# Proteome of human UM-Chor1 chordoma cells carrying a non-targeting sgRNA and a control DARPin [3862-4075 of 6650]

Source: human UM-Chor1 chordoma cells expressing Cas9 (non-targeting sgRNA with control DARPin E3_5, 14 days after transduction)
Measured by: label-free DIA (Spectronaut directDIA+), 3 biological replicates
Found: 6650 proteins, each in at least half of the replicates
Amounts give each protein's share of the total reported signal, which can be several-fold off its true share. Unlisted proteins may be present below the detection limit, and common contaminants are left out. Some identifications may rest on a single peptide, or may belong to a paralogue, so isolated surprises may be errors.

ALS2 [Q96Q42]: 17 ppm; MDC1 [Q14676]: 17 ppm; DDX55 [Q8NHQ9]: 17 ppm; DHX34 [Q14147]: 17 ppm; GSTZ1 [O43708]: 17 ppm; AKT1 [P31749]: 17 ppm; PDK1 [Q15118]: 17 ppm; HERC5 [Q9UII4]: 17 ppm; SCD [O00767]: 17 ppm; RPAP1 [Q9BWH6]: 17 ppm; RNF25 [Q96BH1]: 17 ppm.
UBE2S [Q16763]: 17 ppm; L1CAM [P32004]: 17 ppm; GNL3L [Q9NVN8]: 17 ppm; DHODH [Q02127]: 17 ppm; TBC1D23 [Q9NUY8]: 17 ppm; IRF3 [Q14653]: 17 ppm; SYNJ2 [O15056]: 17 ppm; APTX [Q7Z2E3]: 17 ppm; HERC2 [O95714]: 17 ppm; BTAF1 [O14981]: 17 ppm; NUDT14 [O95848]: 17 ppm.
ADO [Q96SZ5]: 17 ppm; GLG1 [Q92896]: 17 ppm; PPP1R9B [Q96SB3]: 17 ppm; PCM1 [Q15154]: 17 ppm; FHIP2B [Q86V87]: 17 ppm; CNOT10 [Q9H9A5]: 17 ppm; SLC67A1 [Q96BI1]: 16 ppm; RNF2 [Q99496]: 16 ppm; CALB2 [P22676]: 16 ppm; XIAP [P98170]: 16 ppm; TRIM32 [Q13049]: 16 ppm.
ABCB10 [Q9NRK6]: 16 ppm; ELP6 [Q0PNE2]: 16 ppm; MRPS26 [Q9BYN8]: 16 ppm; RGS10 [O43665]: 16 ppm; SRSF4 [Q08170]: 16 ppm; NR3C1 [P04150]: 16 ppm; CLP1 [Q92989]: 16 ppm; TRAPPC9 [Q96Q05]: 16 ppm; SERINC3 [Q13530]: 16 ppm; WDR7 [Q9Y4E6]: 16 ppm; SLC25A15 [Q9Y619]: 16 ppm.
KYAT1 [Q16773]: 16 ppm; TBC1D8 [O95759]: 16 ppm; SPPL2B [Q8TCT7]: 16 ppm; LIG1 [P18858]: 16 ppm; MED14 [O60244]: 16 ppm; SLC8A1 [P32418]: 16 ppm; GTF3C4 [Q9UKN8]: 16 ppm; TRAPPC10 [P48553]: 16 ppm; HYCC1 [Q9BYI3]: 16 ppm; SSH3 [Q8TE77]: 16 ppm; ORC4 [O43929]: 16 ppm.
NACAD [O15069]: 16 ppm; PBXIP1 [Q96AQ6]: 16 ppm; DGAT1 [O75907]: 16 ppm; TIMM23 [O14925]: 16 ppm; GTF2B [Q00403]: 16 ppm; STK3 [Q13188]: 16 ppm; RAC3 [P60763]: 16 ppm; INTS8 [Q75QN2]: 16 ppm; CCDC50 [Q8IVM0]: 16 ppm; KRTCAP2 [Q8N6L1]: 16 ppm; CHPF [Q8IZ52]: 16 ppm.
SLC25A19 [Q9HC21]: 16 ppm; DGKB [Q9Y6T7]: 16 ppm; TRMT11 [Q7Z4G4]: 16 ppm; LMO7 [Q8WWI1]: 16 ppm; RPUSD2 [Q8IZ73]: 16 ppm; MICALL1 [Q8N3F8]: 16 ppm; DAPK3 [O43293]: 16 ppm; ARAF [P10398]: 16 ppm; PUM3 [Q15397]: 16 ppm; OXSM [Q9NWU1]: 16 ppm; GTF2H3 [Q13889]: 16 ppm.
TMEM258 [P61165]: 16 ppm; ANKRD27 [Q96NW4]: 16 ppm; YTHDF1 [Q9BYJ9]: 16 ppm; SLC33A1 [O00400]: 16 ppm; B3GLCT [Q6Y288]: 16 ppm; VPS36 [Q86VN1]: 16 ppm; DSG2 [Q14126]: 16 ppm; ANKEF1 [Q9NU02]: 16 ppm; TRAF2 [Q12933]: 16 ppm; AP4M1 [O00189]: 16 ppm; VANGL1 [Q8TAA9]: 16 ppm.
HEATR5B [Q9P2D3]: 16 ppm; SPART [Q8N0X7]: 16 ppm; LLGL2 [Q6P1M3]: 16 ppm; TMEM68 [Q96MH6]: 16 ppm; ZNF787 [Q6DD87]: 16 ppm; TRAPPC2/TRAPPC2B [P0DI81]: 16 ppm; ERG28 [Q9UKR5]: 16 ppm; UCKL1 [Q9NWZ5]: 16 ppm; NDUFB4 [O95168]: 16 ppm; MORF4L2 [Q15014]: 16 ppm; YIF1B [Q5BJH7]: 16 ppm.
NNT [Q13423]: 16 ppm; PECR [Q9BY49]: 16 ppm; CHD1 [O14646]: 16 ppm; GATAD2B [Q8WXI9]: 16 ppm; STING1 [Q86WV6]: 16 ppm; GTF2H4 [Q92759]: 16 ppm; HPCAL4 [Q9UM19]: 16 ppm; MRPS25 [P82663]: 16 ppm; MLF2 [Q15773]: 16 ppm; PPP3CC [P48454]: 16 ppm; RTN4IP1 [Q8WWV3]: 16 ppm.
SIL1 [Q9H173]: 16 ppm; TOE1 [Q96GM8]: 16 ppm; CUSTOS [Q96C57]: 16 ppm; CDC123 [O75794]: 16 ppm; ZNF346 [Q9UL40]: 16 ppm; ZC3H18 [Q86VM9]: 16 ppm; PHF23 [Q9BUL5]: 16 ppm; ZNF385A [Q96PM9]: 16 ppm; TBC1D5 [Q92609]: 16 ppm; NUDT18 [Q6ZVK8]: 16 ppm; VMA21 [Q3ZAQ7]: 16 ppm.
CXADR [P78310]: 16 ppm; RAB27A [P51159]: 15 ppm; MRPS11 [P82912]: 15 ppm; SOWAHC [Q53LP3]: 15 ppm; GPATCH11 [Q8N954]: 15 ppm; MAIP1 [Q8WWC4]: 15 ppm; IBA57 [Q5T440]: 15 ppm; GLRX [P35754]: 15 ppm; TMEM184C [Q9NVA4]: 15 ppm; PRAG1 [Q86YV5]: 15 ppm; TAOK3 [Q9H2K8]: 15 ppm.
SMG9 [Q9H0W8]: 15 ppm; SAMD4A [Q9UPU9]: 15 ppm; MED16 [Q9Y2X0]: 15 ppm; ENGASE [Q8NFI3]: 15 ppm; SMARCE1 [Q969G3]: 15 ppm; MIB1 [Q86YT6]: 15 ppm; FMNL1 [O95466]: 15 ppm; THOC6 [Q86W42]: 15 ppm; GRSF1 [Q12849]: 15 ppm; ATG7 [O95352]: 15 ppm; MICAL3 [Q7RTP6]: 15 ppm.
KIFAP3 [Q92845]: 15 ppm; SNRNP27 [Q8WVK2]: 15 ppm; QSOX2 [Q6ZRP7]: 15 ppm; GALNT17 [Q6IS24]: 15 ppm; NHERF1 [O14745]: 15 ppm; PHF3 [Q92576]: 15 ppm; ATE1 [O95260]: 15 ppm; PLCB4 [Q15147]: 15 ppm; PCID2 [Q5JVF3]: 15 ppm; BLTP2 [Q14667]: 15 ppm; ELL [P55199]: 15 ppm.
CDKAL1 [Q5VV42]: 15 ppm; HSD17B11 [Q8NBQ5]: 15 ppm; ENY2 [Q9NPA8]: 15 ppm; RASA2 [Q15283]: 15 ppm; GPAT4 [Q86UL3]: 15 ppm; DCUN1D5 [Q9BTE7]: 15 ppm; GLTP [Q9NZD2]: 15 ppm; USP25 [Q9UHP3]: 15 ppm; SGMS2 [Q8NHU3]: 15 ppm; FNBP1 [Q96RU3]: 15 ppm; BABAM1 [Q9NWV8]: 15 ppm.
MRPL12 [P52815]: 15 ppm; COMMD5 [Q9GZQ3]: 15 ppm; WDR37 [Q9Y2I8]: 15 ppm; TFIP11 [Q9UBB9]: 15 ppm; TRPM4 [Q8TD43]: 15 ppm; BCAR1 [P56945]: 15 ppm; PITPNM1 [O00562]: 15 ppm; ZNF512 [Q96ME7]: 15 ppm; FIBP [O43427]: 15 ppm; SH3BP5L [Q7L8J4]: 15 ppm; ADAM15 [Q13444]: 15 ppm.
EIF2D [P41214]: 15 ppm; EPB41L5 [Q9HCM4]: 15 ppm; CDC16 [Q13042]: 15 ppm; IFT27 [Q9BW83]: 15 ppm; ARMC1 [Q9NVT9]: 15 ppm; MCC [P23508]: 15 ppm; IQSEC1 [Q6DN90]: 15 ppm; KDM1A [O60341]: 15 ppm; ANKS1A [Q92625]: 15 ppm; NT5C3B [Q969T7]: 15 ppm; PEX3 [P56589]: 15 ppm.
EED [O75530]: 15 ppm; ZC3H7B [Q9UGR2]: 15 ppm; DHX57 [Q6P158]: 15 ppm; CCND1 [P24385]: 15 ppm; MYEF2 [Q9P2K5]: 15 ppm; PLEKHF1 [Q96S99]: 15 ppm; NDUFA4 [O00483]: 15 ppm; ACOX3 [O15254]: 15 ppm; TRIL [Q7L0X0]: 15 ppm; LRCH3 [Q96II8]: 15 ppm; CPSF4 [O95639]: 15 ppm.
CWC27 [Q6UX04]: 15 ppm; GGT7 [Q9UJ14]: 15 ppm; SMURF2 [Q9HAU4]: 15 ppm; MMP14 [P50281]: 15 ppm; GFM2 [Q969S9]: 15 ppm; NOS1AP [O75052]: 15 ppm; GLMN [Q92990]: 15 ppm; NOSIP [Q9Y314]: 15 ppm; IFITM3 [Q01628]: 15 ppm; PPIP5K1 [Q6PFW1]: 15 ppm; TCP11L1 [Q9NUJ3]: 15 ppm.
RINT1 [Q6NUQ1]: 15 ppm; SEPHS2 [Q99611]: 15 ppm; SORT1 [Q99523]: 15 ppm; LAGE3 [Q14657]: 15 ppm; COG2 [Q14746]: 15 ppm.